Lipidome of acetylated LDL-loaded mouse bone marrow-derived macrophages after TLR9 stimulation

Bone marrow-derived macrophages from male C57BL/6J mice were loaded with acetylated LDL for 2 h, then exposed to a TLR9 ligand or mock-treated for 48 h. TLR9 is an endosomal sensor of unmethylated CpG DNA from bacteria and viruses and signals through MyD88. Cellular lipids were measured per cell by shotgun lipidomics.

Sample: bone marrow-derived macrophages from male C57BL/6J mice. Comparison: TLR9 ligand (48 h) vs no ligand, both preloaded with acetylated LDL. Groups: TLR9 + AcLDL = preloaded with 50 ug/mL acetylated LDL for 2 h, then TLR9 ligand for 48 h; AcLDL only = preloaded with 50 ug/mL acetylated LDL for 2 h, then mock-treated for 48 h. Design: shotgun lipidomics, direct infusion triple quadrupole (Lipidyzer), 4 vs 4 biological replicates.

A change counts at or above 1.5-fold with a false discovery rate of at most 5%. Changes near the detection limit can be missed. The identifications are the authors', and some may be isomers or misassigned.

Of 699 compounds compared, 413 were higher and 6 lower in “TLR9 + AcLDL” than in “AcLDL only”.

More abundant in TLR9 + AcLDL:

| metabolite | fold | replicates agreeing | q |
| --- | --- | --- | --- |
| TG 16:1_32:2 | 5× | 4/4 | 1e-09 |
| TG 16:1_32:1 | 4.8× | 4/4 | 3e-10 |
| TG 18:1_30:1 | 4.8× | 4/4 | 8e-10 |
| TG 18:1_28:0 | 4.7× | 4/4 | 1e-09 |
| TG 14:0_32:2 | 4.5× | 4/4 | 1e-09 |
| TG 18:2_28:0 | 4.5× | 4/4 | 7e-09 |
| TG 16:1_34:3 | 4.4× | 4/4 | 4e-09 |
| TG 14:0_32:1 | 4.3× | 4/4 | 1e-09 |
| TG 14:0_34:3 | 4.3× | 4/4 | 2e-09 |
| PE 18:2/16:1 | 4.2× | 4/4 | 3e-09 |
| TG 16:0_30:1 | 4.1× | 4/4 | 8e-10 |
| TG 18:2_30:1 | 4× | 4/4 | 6e-09 |
| PE 18:2/14:1 | 3.8× | 4/4 | 9e-08 |
| TG 18:2_31:1 | 3.8× | 4/4 | 4e-09 |
| TG 16:1_36:3 | 3.8× | 4/4 | 3e-10 |
| PC 14:0/14:0 | 3.8× | 4/4 | 2e-09 |
| PE 18:1/18:2 | 3.7× | 4/4 | 2e-09 |
| TG 16:1_30:0 | 3.7× | 4/4 | 1e-09 |
| PE P-18:2/18:2 | 3.7× | 4/4 | 1e-09 |
| PE 18:2/20:3 | 3.7× | 3/3 | 8e-07 |
| PE P-16:0/18:2 | 3.7× | 4/4 | 1e-09 |
| PE 18:1/20:2 | 3.7× | 4/4 | 1e-09 |
| PE O-16:0/18:2 | 3.7× | 4/4 | 1e-09 |
| TG 12:0_34:2 | 3.6× | 4/4 | 2e-08 |
| TG 18:1_34:3 | 3.5× | 4/4 | 7e-10 |
| HexCer with a 24:1 acyl chain | 3.5× | 4/4 | 1e-09 |
| TG 18:2_34:3 | 3.5× | 4/4 | 3e-09 |
| PE 18:2/20:2 | 3.5× | 4/4 | 7e-09 |
| PE 18:2/18:2 | 3.5× | 4/4 | 4e-09 |
| PC 14:0/16:1 | 3.4× | 4/4 | 3e-09 |
| TG 20:2_32:1 | 3.4× | 4/4 | 1e-09 |
| TG 18:1_32:2 | 3.4× | 4/4 | 1e-09 |
| TG 16:1_34:2 | 3.4× | 4/4 | 7e-10 |
| TG 12:0_36:3 | 3.4× | 4/4 | 9e-08 |
| TG 18:1_31:1 | 3.4× | 4/4 | 9e-09 |
| TG 16:0_28:0 | 3.4× | 4/4 | 4e-09 |
| TG 14:0_35:2 | 3.3× | 4/4 | 1e-09 |
| TG 16:1_36:4 | 3.3× | 4/4 | 7e-10 |
| TG 18:1_32:1 | 3.3× | 4/4 | 3e-10 |
| HexCer 18:1;O2/16:0 | 3.3× | 4/4 | 1e-09 |
| TG 16:1_35:3 | 3.3× | 4/4 | 4e-09 |
| TG 14:0_36:3 | 3.2× | 4/4 | 7e-10 |
| TG 16:1_35:2 | 3.2× | 4/4 | 8e-09 |
| TG 18:2_32:2 | 3.2× | 4/4 | 2e-09 |
| PE 16:0/18:2 | 3.2× | 4/4 | 2e-09 |
| PC 14:0/20:2 | 3.2× | 4/4 | 1e-08 |
| TG 12:0_36:4 | 3.2× | 4/4 | 8e-07 |
| TG 18:2_32:1 | 3.2× | 4/4 | 1e-09 |
| TG 16:1_34:1 | 3.2× | 4/4 | 7e-10 |
| TG 14:0_30:0 | 3.2× | 4/4 | 4e-09 |
| TG 20:2_34:3 | 3.1× | 4/4 | 5e-08 |
| TG 16:0_34:3 | 3.1× | 4/4 | 2e-09 |
| PE P-18:0/18:2 | 3.1× | 4/4 | 2e-09 |
| PC 18:2/16:1 | 3× | 4/4 | 3e-10 |
| PC 14:0/18:2 | 3× | 4/4 | 3e-10 |
| PE 16:0/16:1 | 3× | 4/4 | 8e-10 |
| TG 14:0_33:1 | 3× | 4/4 | 2e-09 |
| TG 18:2_29:0 | 3× | 4/4 | 6e-09 |
| TG 14:0_36:4 | 3× | 4/4 | 3e-09 |
| TG 12:0_34:1 | 3× | 4/4 | 5e-08 |
| TG 14:0_33:2 | 2.9× | 4/4 | 8e-09 |
| TG 15:0_32:1 | 2.9× | 4/4 | 2e-08 |
| PC 18:1/16:1 | 2.9× | 4/4 | 1e-09 |
| TG 18:1_34:4 | 2.9× | 4/4 | 1e-07 |
| TG 14:0_34:2 | 2.9× | 4/4 | 1e-09 |
| DG 16:0_16:1 | 2.9× | 4/4 | 2e-08 |
| TG 16:1_33:1 | 2.9× | 4/4 | 3e-09 |
| TG 20:3_32:1 | 2.9× | 4/4 | 5e-09 |
| TG 18:1_29:0 | 2.9× | 4/4 | 1e-07 |
| TG 18:1_30:0 | 2.9× | 4/4 | 1e-09 |
| TG 20:2_32:2 | 2.9× | 4/4 | 7e-09 |
| TG 16:1_38:3 | 2.9× | 4/4 | 1e-08 |
| PE P-18:1/20:2 | 2.9× | 4/4 | 6e-09 |
| PC 15:0/16:1 | 2.8× | 4/4 | 9e-08 |
| TG 18:2_33:2 | 2.8× | 4/4 | 1e-09 |
| DG 14:0_18:2 | 2.8× | 4/4 | 2e-07 |
| PE O-18:0/18:2 | 2.8× | 4/4 | 2e-08 |
| TG 14:0_34:1 | 2.8× | 4/4 | 1e-09 |
| TG 18:2_33:1 | 2.8× | 4/4 | 7e-10 |
| TG 18:1_36:3 | 2.8× | 4/4 | 1e-09 |
| TG 14:1_34:1 | 2.8× | 4/4 | 2e-08 |
| PC 14:0/18:1 | 2.8× | 4/4 | 1e-09 |
| TG 16:1_36:2 | 2.8× | 4/4 | 3e-09 |
| TG 14:1_34:2 | 2.7× | 4/4 | 4e-07 |
| TG 20:4_32:1 | 2.7× | 4/4 | 7e-09 |
| TG 16:0_33:3 | 2.7× | 4/4 | 4e-08 |
| HexCer with a 26:1 acyl chain | 2.7× | 4/4 | 1e-07 |
| TG 16:1_33:2 | 2.7× | 4/4 | 6e-08 |
| TG 20:4_34:3 | 2.7× | 4/4 | 6e-07 |
| TG 20:1_32:1 | 2.7× | 4/4 | 2e-09 |
| TG 18:3_34:2 | 2.7× | 4/4 | 2e-07 |
| TG 15:0_36:3 | 2.7× | 4/4 | 8e-09 |
| DG 16:1_18:2 | 2.7× | 4/4 | 4e-06 |
| TG 17:0_34:3 | 2.7× | 4/4 | 1e-06 |
| PE 17:0/18:2 | 2.6× | 4/4 | 2e-07 |
| TG 16:0_31:1 | 2.6× | 4/4 | 3e-09 |
| TG 16:0_32:2 | 2.6× | 4/4 | 4e-09 |
| PE 16:0/20:2 | 2.6× | 4/4 | 1e-08 |
| TG 18:1_36:4 | 2.6× | 4/4 | 2e-09 |
| TG 18:1_33:1 | 2.6× | 4/4 | 3e-09 |
| DG 14:0_16:0 | 2.6× | 4/4 | 3e-08 |
| TG 18:2_36:3 | 2.6× | 4/4 | 2e-09 |
| TG 20:1_32:2 | 2.6× | 4/4 | 1e-07 |
| TG 15:0_36:4 | 2.6× | 4/4 | 7e-09 |
| TG 18:3_36:3 | 2.6× | 4/4 | 1e-07 |
| TG 18:2_35:2 | 2.6× | 4/4 | 4e-09 |
| TG 16:1_35:1 | 2.6× | 4/4 | 1e-07 |
| TG 17:0_32:1 | 2.6× | 4/4 | 3e-07 |
| PE P-18:1/18:2 | 2.5× | 4/4 | 3e-08 |
| DG 18:1_20:2 | 2.5× | 4/4 | 4e-06 |
| TG 16:0_34:4 | 2.5× | 4/4 | 4e-07 |
| TG 18:2_30:0 | 2.5× | 4/4 | 7e-09 |
| TG 14:0_38:3 | 2.5× | 4/4 | 6e-09 |
| TG 20:2_36:3 | 2.5× | 4/4 | 5e-09 |
| TG 20:2_30:0 | 2.5× | 4/4 | 7e-08 |
| TG 16:0_32:1 | 2.5× | 4/4 | 3e-09 |
| TG 12:0_32:0 | 2.5× | 4/4 | 4e-05 |
| TG 18:1_36:5 | 2.5× | 4/4 | 1e-08 |
| PE 18:1/18:1 | 2.5× | 4/4 | 6e-09 |
| TG 15:0_34:3 | 2.5× | 4/4 | 1e-05 |
| TG 17:0_32:2 | 2.5× | 4/4 | 9e-06 |
| TG 16:1_38:2 | 2.5× | 4/4 | 2e-08 |
| TG 18:0_30:1 | 2.5× | 4/4 | 4e-08 |
| TG 18:1_34:2 | 2.4× | 4/4 | 3e-09 |
| DG 14:0_18:1 | 2.4× | 4/4 | 2e-07 |
| TG 18:1_40:2 | 2.4× | 4/4 | 8e-09 |
| TG 15:0_32:2 | 2.4× | 4/4 | 3e-07 |
| TG 18:2_36:4 | 2.4× | 4/4 | 8e-09 |
| TG 18:2_36:5 | 2.4× | 4/4 | 1e-07 |
| TG 18:2_34:4 | 2.4× | 4/4 | 5e-06 |
| TG 16:1_32:0 | 2.4× | 4/4 | 1e-08 |
| TG 16:1_38:4 | 2.4× | 4/4 | 4e-08 |
| TG 14:0_35:1 | 2.4× | 4/4 | 1e-07 |
| PC 18:0/20:2 | 2.4× | 4/4 | 2e-07 |
| TG 20:3_34:3 | 2.4× | 4/4 | 2e-06 |
| TG 18:2_34:2 | 2.4× | 4/4 | 8e-09 |
| TG 20:4_32:2 | 2.4× | 4/4 | 9e-08 |
| TG 12:0_36:2 | 2.4× | 4/4 | 2e-05 |
| TG 22:6_32:2 | 2.4× | 4/4 | 1e-06 |
| TG 16:1_38:5 | 2.4× | 4/4 | 1e-08 |
| TG 20:3_36:4 | 2.4× | 4/4 | 4e-08 |
| LPE 18:2 | 2.4× | 4/4 | 2e-08 |
| TG 14:0_36:2 | 2.4× | 4/4 | 4e-09 |
| PE O-18:0/20:2 | 2.4× | 4/4 | 5e-08 |
| TG 18:3_34:1 | 2.4× | 4/4 | 2e-08 |
| TG 20:3_32:2 | 2.4× | 4/4 | 5e-07 |
| TG 22:6_32:1 | 2.4× | 4/4 | 9e-09 |
| PE 18:1/20:4 | 2.3× | 4/4 | 1e-07 |
| TG 20:1_34:3 | 2.3× | 4/4 | 7e-08 |
| TG 18:1_37:2 | 2.3× | 4/4 | 2e-08 |
| TG 20:1_30:0 | 2.3× | 4/4 | 5e-08 |
| TG 18:1_34:1 | 2.3× | 4/4 | 3e-09 |
| TG 20:2_36:4 | 2.3× | 4/4 | 2e-08 |
| TG 15:0_30:0 | 2.3× | 4/4 | 2e-06 |
| PE P-16:0/18:3 | 2.3× | 3/3 | 3e-05 |
| TG 18:2_37:3 | 2.3× | 4/4 | 2e-08 |
| PC 15:0/18:1 | 2.3× | 4/4 | 3e-08 |
| TG 16:0_36:3 | 2.3× | 4/4 | 6e-09 |
| TG 17:0_36:3 | 2.3× | 4/4 | 6e-08 |
| HexCer with a 24:0 acyl chain | 2.3× | 4/4 | 2e-08 |
| TG 22:6_34:3 | 2.3× | 4/4 | 3e-06 |
| TG 18:1_37:3 | 2.3× | 4/4 | 1e-08 |
| TG 14:1_36:2 | 2.3× | 4/4 | 3e-06 |
| TG 18:2_34:1 | 2.3× | 4/4 | 5e-09 |
| TG 16:1_31:0 | 2.3× | 4/4 | 1e-07 |
| HexCer with a 26:0 acyl chain | 2.3× | 4/4 | 5e-06 |
| TG 20:3_34:2 | 2.2× | 4/4 | 8e-08 |
| TG 20:3_36:3 | 2.2× | 4/4 | 3e-08 |
| PE 18:1/16:1 | 2.2× | 4/4 | 4e-09 |
| HexCer with a 22:1 acyl chain | 2.2× | 4/4 | 7e-08 |
| TG 20:3_34:1 | 2.2× | 4/4 | 4e-08 |
| TG 18:1_40:1 | 2.2× | 4/4 | 3e-08 |
| TG 16:0_37:3 | 2.2× | 4/4 | 6e-09 |
| PC 18:1/20:2 | 2.2× | 4/4 | 8e-09 |
| TG 15:0_34:2 | 2.2× | 4/4 | 9e-09 |
| PE 18:2/20:4 | 2.2× | 4/4 | 5e-07 |
| TG 14:0_31:0 | 2.2× | 4/4 | 8e-07 |
| TG 20:2_34:1 | 2.2× | 4/4 | 4e-09 |
| TG 18:3_36:2 | 2.2× | 4/4 | 3e-07 |
| TG 18:2_35:1 | 2.2× | 4/4 | 2e-08 |
| TG 20:4_36:3 | 2.2× | 4/4 | 7e-08 |
| TG 16:0_36:4 | 2.2× | 4/4 | 3e-08 |
| PC 17:0/18:1 | 2.2× | 4/4 | 6e-08 |
| TG 18:1_35:1 | 2.2× | 4/4 | 4e-08 |
| PE O-16:0/20:2 | 2.2× | 4/4 | 4e-07 |
| DG 18:1_18:1 | 2.2× | 4/4 | 3e-07 |
| Cer 18:1;O2/24:1 | 2.2× | 4/4 | 1e-07 |
| TG 14:0_38:4 | 2.2× | 4/4 | 1e-07 |
| TG 14:0_38:2 | 2.2× | 4/4 | 1e-07 |
| PC 14:0/20:3 | 2.2× | 4/4 | 6e-07 |
| TG 18:1_29:1 | 2.2× | 2/2 | 0.0002 |
| PE 18:1/20:1 | 2.2× | 4/4 | 2e-08 |
| PE 16:0/20:4 | 2.2× | 4/4 | 2e-07 |
| TG 18:1_36:6 | 2.2× | 4/4 | 2e-06 |
| TG 16:0_35:2 | 2.1× | 4/4 | 7e-09 |
| PE 18:0/18:3 | 2.1× | 3/3 | 6e-05 |
| TG 18:2_37:2 | 2.1× | 4/4 | 8e-08 |
| TG 20:4_34:1 | 2.1× | 4/4 | 2e-08 |
| CE 12:0 | 2.1× | 4/4 | 2e-07 |
| PC 15:0/18:2 | 2.1× | 4/4 | 9e-09 |
| TG 15:0_34:1 | 2.1× | 4/4 | 7e-08 |
| DG 16:1_18:1 | 2.1× | 4/4 | 3e-06 |
| TG 18:0_28:0 | 2.1× | 4/4 | 2e-07 |
| PC 16:0/16:1 | 2.1× | 4/4 | 3e-08 |
| TG 20:2_34:2 | 2.1× | 4/4 | 1e-08 |
| TG 18:1_38:3 | 2.1× | 4/4 | 2e-08 |
| TG 20:4_30:0 | 2.1× | 4/4 | 2e-07 |
| PC 16:0/14:0 | 2.1× | 4/4 | 4e-08 |
| TG 14:0_32:0 | 2.1× | 4/4 | 6e-08 |
| PE 18:0/18:2 | 2.1× | 4/4 | 1e-07 |
| TG 15:0_36:2 | 2.1× | 4/4 | 4e-08 |
| DG 18:1_18:2 | 2.1× | 4/4 | 2e-07 |
| TG 16:0_36:5 | 2.1× | 4/4 | 7e-07 |
| TG 16:1_40:6 | 2× | 4/4 | 3e-07 |
| TG 18:1_36:2 | 2× | 4/4 | 7e-09 |
| TG 16:0_29:0 | 2× | 4/4 | 1e-06 |
| PE 14:0/18:2 | 2× | 4/4 | 1e-05 |
| PE 16:0/18:1 | 2× | 4/4 | 2e-08 |
| TG 16:1_40:7 | 2× | 4/4 | 8e-07 |
| Cer 18:0;O2/24:1 | 2× | 4/4 | 7e-06 |
| TG 18:1_40:8 | 2× | 4/4 | 4e-07 |
| DG 16:0_18:2 | 2× | 4/4 | 5e-06 |
| TG 18:2_40:8 | 2× | 4/4 | 3e-07 |
| TG 20:4_34:2 | 2× | 4/4 | 1e-08 |
| TG 18:2_31:0 | 2× | 4/4 | 2e-08 |
| TG 18:1_31:0 | 2× | 4/4 | 5e-08 |
| TG 16:0_33:2 | 2× | 4/4 | 2e-08 |
| TG 16:1_36:1 | 2× | 4/4 | 3e-08 |
| PE P-18:0/20:2 | 2× | 4/4 | 6e-07 |
| PE P-18:1/22:2 | 2× | 4/4 | 4e-05 |
| TG 20:1_36:4 | 2× | 4/4 | 1e-07 |
| TG 22:5_36:5 | 2× | 4/4 | 8e-06 |
| TG 14:1_36:3 | 2× | 4/4 | 4e-05 |
| TG 20:0_32:4 | 2× | 4/4 | 5e-05 |
| TG 22:6_33:1 | 2× | 4/4 | 4e-08 |
| TG 20:3_30:0 | 2× | 4/4 | 3e-06 |
| PE 17:0/18:1 | 2× | 4/4 | 9e-06 |
| PE 18:2/20:1 | 2× | 4/4 | 3e-07 |
| TG 18:1_38:6 | 2× | 4/4 | 9e-08 |
| TG 18:3_36:4 | 2× | 3/3 | 0.0005 |
| TG 16:1_38:6 | 1.9× | 4/4 | 4e-05 |
| TG 18:1_38:2 | 1.9× | 4/4 | 1e-07 |
| TG 18:2_38:3 | 1.9× | 4/4 | 2e-08 |
| TG 18:1_39:1 | 1.9× | 4/4 | 5e-06 |
| TG 18:2_39:1 | 1.9× | 4/4 | 1e-06 |
| TG 18:2_36:2 | 1.9× | 4/4 | 2e-08 |
| TG 20:1_36:3 | 1.9× | 4/4 | 6e-08 |
| TG 22:5_32:2 | 1.9× | 4/4 | 3e-06 |
| TG 22:6_36:3 | 1.9× | 4/4 | 3e-07 |
| TG 17:0_34:1 | 1.9× | 4/4 | 5e-08 |
| PC 16:0/20:2 | 1.9× | 4/4 | 8e-09 |
| TG 14:0_38:5 | 1.9× | 4/4 | 8e-07 |
| TG 20:1_34:1 | 1.9× | 4/4 | 5e-08 |
| TG 16:1_33:0 | 1.9× | 4/4 | 8e-07 |
| TG 14:0_33:0 | 1.9× | 4/4 | 3e-07 |
| PC 18:2/18:3 | 1.9× | 4/4 | 5e-05 |
| TG 22:5_32:1 | 1.9× | 4/4 | 6e-08 |
| PC 18:0/16:1 | 1.9× | 4/4 | 8e-08 |
| CE 14:1 | 1.9× | 4/4 | 2e-08 |
| TG 16:0_30:0 | 1.9× | 4/4 | 8e-08 |
| TG 17:0_36:4 | 1.9× | 4/4 | 4e-07 |
| TG 18:1_38:5 | 1.9× | 4/4 | 3e-08 |
| PE P-18:1/16:1 | 1.9× | 4/4 | 2e-08 |
| TG 17:0_34:2 | 1.9× | 4/4 | 2e-07 |
| TG 20:2_36:2 | 1.9× | 4/4 | 6e-08 |
| TG 18:1_37:1 | 1.9× | 4/4 | 1e-06 |
| PC 16:0/18:2 | 1.9× | 4/4 | 8e-09 |
| TG 18:1_38:4 | 1.9× | 4/4 | 5e-08 |
| TG 22:6_36:4 | 1.9× | 4/4 | 3e-07 |
| PE 18:0/20:2 | 1.9× | 4/4 | 7e-07 |
| PC 18:1/18:2 | 1.8× | 4/4 | 2e-08 |
| TG 12:0_36:1 | 1.8× | 4/4 | 4e-05 |
| PE P-16:0/20:2 | 1.8× | 4/4 | 2e-07 |
| TG 18:2_38:6 | 1.8× | 4/4 | 2e-06 |
| PE 18:1/22:4 | 1.8× | 4/4 | 2e-06 |
| TG 16:0_40:2 | 1.8× | 4/4 | 2e-07 |
| TG 20:0_32:1 | 1.8× | 4/4 | 0.0002 |
| TG 16:0_33:1 | 1.8× | 4/4 | 6e-08 |
| PC 16:0/18:3 | 1.8× | 4/4 | 1e-05 |
| PC 18:1/18:1 | 1.8× | 4/4 | 2e-08 |
| PC 18:0/14:0 | 1.8× | 4/4 | 3e-07 |
| TG 18:0_34:3 | 1.8× | 4/4 | 6e-07 |
| DG 16:0_18:1 | 1.8× | 4/4 | 9e-06 |
| Cer 18:1;O2/16:0 | 1.8× | 4/4 | 8e-07 |
| TG 20:1_34:2 | 1.8× | 4/4 | 8e-08 |
| PE 18:0/16:1 | 1.8× | 4/4 | 1e-06 |
| TG 18:3_32:0 | 1.8× | 4/4 | 2e-05 |
| TG 18:2_38:5 | 1.8× | 4/4 | 1e-07 |
| TG 18:2_38:8 | 1.8× | 4/4 | 6e-06 |
| TG 14:0_36:1 | 1.8× | 4/4 | 4e-07 |
| TG 16:0_38:3 | 1.8× | 4/4 | 5e-08 |
| TG 22:5_34:3 | 1.8× | 4/4 | 4e-05 |
| TG 15:0_40:7 | 1.8× | 4/4 | 1e-06 |
| Cer 18:1;O2/26:1 | 1.8× | 4/4 | 0.0001 |
| PC 17:0/18:2 | 1.8× | 4/4 | 2e-07 |
| TG 14:0_38:6 | 1.8× | 4/4 | 4e-05 |
| TG 17:0_36:2 | 1.8× | 4/4 | 5e-07 |
| PE O-18:0/18:1 | 1.8× | 4/4 | 3e-07 |
| PE 16:0/20:1 | 1.8× | 4/4 | 9e-07 |
| TG 20:4_33:2 | 1.8× | 4/4 | 2e-06 |
| TG 18:1_33:0 | 1.8× | 4/4 | 9e-08 |
| TG 16:0_37:2 | 1.8× | 4/4 | 5e-07 |
| PC 16:0/18:1 | 1.8× | 4/4 | 5e-08 |
| TG 16:0_34:2 | 1.8× | 4/4 | 1e-07 |
| PE O-18:0/16:1 | 1.8× | 4/4 | 9e-06 |
| PC 18:2/20:2 | 1.8× | 4/4 | 2e-07 |
| TG 18:3_38:3 | 1.8× | 4/4 | 9e-05 |
| TG 20:4_36:4 | 1.7× | 4/4 | 3e-06 |
| PE 17:0/20:2 | 1.7× | 4/4 | 0.0001 |
| TG 20:4_33:1 | 1.7× | 4/4 | 6e-07 |
| TG 22:5_30:0 | 1.7× | 4/4 | 4e-05 |
| TG 22:5_36:3 | 1.7× | 4/4 | 7e-07 |
| PC 16:0/20:1 | 1.7× | 4/4 | 2e-06 |
| TG 20:4_35:1 | 1.7× | 4/4 | 1e-06 |
| TG 16:0_40:3 | 1.7× | 4/4 | 3e-07 |
| TG 20:3_36:2 | 1.7× | 4/4 | 3e-07 |
| PC 20:0/18:2 | 1.7× | 4/4 | 4e-06 |
| TG 18:2_38:2 | 1.7× | 4/4 | 5e-07 |
| TG 22:6_34:2 | 1.7× | 4/4 | 4e-07 |
| TG 18:2_37:1 | 1.7× | 4/4 | 8e-06 |
| TG 22:6_30:0 | 1.7× | 4/4 | 2e-05 |
| TG 18:2_33:0 | 1.7× | 4/4 | 7e-07 |
| TG 18:1_34:6 | 1.7× | 4/4 | 0.0002 |
| PC 18:1/20:3 | 1.7× | 4/4 | 6e-06 |
| Cer 18:0;O2/16:0 | 1.7× | 4/4 | 0.0004 |
| PE 14:0/20:4 | 1.7× | 4/4 | 0.0007 |
| PE 17:0/20:4 | 1.7× | 4/4 | 1e-05 |
| PC 14:0/22:5 | 1.7× | 2/2 | 0.0005 |
| Cer 18:1;O2/24:0 | 1.7× | 4/4 | 2e-06 |
| TG 14:1_32:0 | 1.7× | 4/4 | 0.0005 |
| TG 18:2_38:4 | 1.7× | 4/4 | 4e-07 |
| TG 18:1_37:4 | 1.7× | 4/4 | 6e-06 |
| LPE 18:1 | 1.7× | 4/4 | 5e-07 |
| TG 18:1_40:7 | 1.7× | 4/4 | 4e-07 |
| TG 16:0_42:6 | 1.7× | 4/4 | 5e-07 |
| TG 22:6_34:1 | 1.7× | 4/4 | 9e-07 |
| TG 16:0_40:8 | 1.7× | 4/4 | 2e-05 |
| PE P-16:0/22:2 | 1.6× | 4/4 | 1e-05 |
| TG 18:2_37:0 | 1.6× | 4/4 | 0.0004 |
| PC 18:1/20:1 | 1.6× | 4/4 | 2e-05 |
| TG 16:1_34:0 | 1.6× | 4/4 | 8e-07 |
| PC 18:2/18:2 | 1.6× | 4/4 | 1e-07 |
| PC 18:0/18:2 | 1.6× | 4/4 | 4e-07 |
| PE 16:0/16:0 | 1.6× | 4/4 | 6e-07 |
| TG 18:2_40:7 | 1.6× | 4/4 | 2e-05 |
| LPE 20:2 | 1.6× | 4/4 | 0.003 |
| TG 16:0_35:1 | 1.6× | 4/4 | 1e-06 |
| TG 16:0_39:1 | 1.6× | 4/4 | 3e-06 |
| TG 18:3_36:1 | 1.6× | 4/4 | 8e-06 |
| TG 20:4_38:3 | 1.6× | 4/4 | 2e-06 |
| LPE 20:3 | 1.6× | 4/4 | 8e-05 |
| TG 20:0_32:3 | 1.6× | 3/3 | 0.01 |
| TG 16:0_34:1 | 1.6× | 4/4 | 3e-07 |
| PC 18:0/18:1 | 1.6× | 4/4 | 1e-06 |
| TG 18:0_32:2 | 1.6× | 4/4 | 2e-06 |
| TG 20:4_32:0 | 1.6× | 4/4 | 1e-06 |
| TG 18:1_40:4 | 1.6× | 4/4 | 2e-06 |
| DG 16:0_16:0 | 1.6× | 4/4 | 9e-06 |
| TG 20:0_32:2 | 1.6× | 4/4 | 0.005 |
| TG 18:1_36:1 | 1.6× | 4/4 | 2e-07 |
| PE 18:0/22:2 | 1.6× | 4/4 | 0.001 |
| TG 22:4_34:3 | 1.6× | 4/4 | 2e-05 |
| TG 17:0_30:0 | 1.6× | 4/4 | 7e-06 |
| TG 20:3_32:0 | 1.6× | 4/4 | 4e-06 |
| TG 20:5_34:2 | 1.6× | 4/4 | 0.0001 |
| PC 16:0/20:3 | 1.6× | 4/4 | 2e-05 |
| TG 16:0_36:2 | 1.6× | 4/4 | 7e-07 |
| SM 18:1;O2/20:1 | 1.6× | 4/4 | 7e-07 |
| TG 18:1_32:0 | 1.6× | 4/4 | 3e-07 |
| DG 16:0_22:6 | 1.6× | 4/4 | 0.004 |
| PE P-16:1/18:1 | 1.6× | 4/4 | 5e-05 |
| Cer 18:0;O2/24:0 | 1.6× | 4/4 | 0.0002 |
| TG 16:0_40:1 | 1.6× | 4/4 | 8e-06 |
| TG 20:5_34:1 | 1.6× | 4/4 | 0.0006 |
| TG 18:2_36:6 | 1.6× | 4/4 | 0.001 |
| TG 18:1_40:6 | 1.6× | 4/4 | 5e-06 |
| TG 20:1_36:2 | 1.6× | 4/4 | 2e-06 |
| PC 18:2/20:1 | 1.6× | 4/4 | 3e-06 |
| Hex2Cer 16:0 | 1.6× | 4/4 | 0.0004 |
| TG 18:0_32:1 | 1.6× | 4/4 | 9e-07 |
| LPE 16:0 | 1.6× | 4/4 | 2e-05 |
| TG 15:0_32:0 | 1.6× | 4/4 | 3e-06 |
| TG 18:1_37:0 | 1.6× | 4/4 | 0.0009 |
| TG 22:5_34:2 | 1.6× | 4/4 | 3e-06 |
| PE 18:0/15:0 | 1.6× | 4/4 | 0.001 |
| TG 20:2_36:1 | 1.5× | 4/4 | 2e-06 |
| PE 17:0/22:5 | 1.5× | 4/4 | 2e-05 |
| PE P-18:2/22:6 | 1.5× | 4/4 | 0.0003 |
| TG 16:0_38:5 | 1.5× | 4/4 | 2e-06 |
| TG 20:3_38:5 | 1.5× | 4/4 | 0.0006 |
| TG 16:0_40:7 | 1.5× | 4/4 | 3e-06 |
| PE P-18:1/18:1 | 1.5× | 4/4 | 3e-06 |
| DG 18:1_22:6 | 1.5× | 4/4 | 0.002 |
| TG 18:2_36:1 | 1.5× | 4/4 | 2e-06 |
| TG 18:2_32:0 | 1.5× | 4/4 | 2e-06 |
| TG 20:4_38:5 | 1.5× | 4/4 | 0.0003 |
| TG 16:0_38:4 | 1.5× | 4/4 | 2e-06 |
| TG 22:4_32:1 | 1.5× | 4/4 | 0.0004 |
| TG 16:0_38:6 | 1.5× | 4/4 | 7e-06 |
| TG 18:1_38:7 | 1.5× | 4/4 | 0.0002 |
| PE 18:1/14:1 | 1.5× | 4/4 | 0.0007 |
| HexCer with a 22:0 acyl chain | 1.5× | 4/4 | 1e-05 |
| TG 16:0_37:1 | 1.5× | 4/4 | 0.0002 |

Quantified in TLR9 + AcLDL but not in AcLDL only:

| molecule | replicates detected |
| --- | --- |
| PE P-16:0/20:3 | 4/4 |
| PE 18:0/20:3 | 4/4 |
| PE P-18:0/20:3 | 4/4 |
| PE 18:1/20:3 | 4/4 |
| PE P-18:1/20:3 | 4/4 |
| PE 16:0/20:3 | 4/4 |
| PE O-18:0/20:3 | 4/4 |
| PE O-16:0/20:3 | 4/4 |
| PC 16:0/14:1 | 4/4 |
| PE P-14:0/18:1 | 4/4 |

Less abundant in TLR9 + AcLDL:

| metabolite | fold | replicates agreeing | q |
| --- | --- | --- | --- |
| LPC 18:0 | 2× | 4/4 | 4e-08 |
| TG 20:5_36:2 | 1.9× | 4/4 | 7e-07 |
| CE 20:4 | 1.8× | 4/4 | 2e-08 |
| TG 20:4_36:0 | 1.8× | 4/4 | 2e-07 |
| TG 18:0_34:0 | 1.7× | 4/4 | 2e-07 |
| CE 22:4 | 1.6× | 4/4 | 4e-08 |

Besides a moderate triacylglycerol increase, phosphatidylethanolamines carrying 18:2 chains rise, and several PE species with a 20:3 chain (dihomo-gamma-linolenic acid) are detected only after stimulation. Arachidonate- and adrenate-containing cholesteryl esters (CE 20:4, CE 22:4) are among the few lipids that fall.